**BT_1872 Periplasmic beta-glucosidase, Bacteroides thetaiotaomicron [Q8A6K9]**

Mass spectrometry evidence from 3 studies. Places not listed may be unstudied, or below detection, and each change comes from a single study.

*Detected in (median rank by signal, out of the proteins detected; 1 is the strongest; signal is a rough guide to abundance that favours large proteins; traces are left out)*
* cultured cells [rank 1500 of 2200 (1 study)]

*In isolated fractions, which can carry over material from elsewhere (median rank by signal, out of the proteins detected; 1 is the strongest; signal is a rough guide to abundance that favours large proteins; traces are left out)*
* cultured cells, membranes [rank 910 of 3200 (1 study)]

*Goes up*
* Bacteroides thetaiotaomicron VPI-5482 cultures in minimal medium | egg-white protein vs glucose as sole carbon source | 3.1× (n=3)
* Bacteroides thetaiotaomicron VPI-5482 cultures in minimal medium | mucin vs glucose as sole carbon source | 2.8× (n=3)
* Bacteroides thetaiotaomicron VPI-5482 cultures in minimal medium | soy protein vs glucose as sole carbon source | 2.9× (n=3)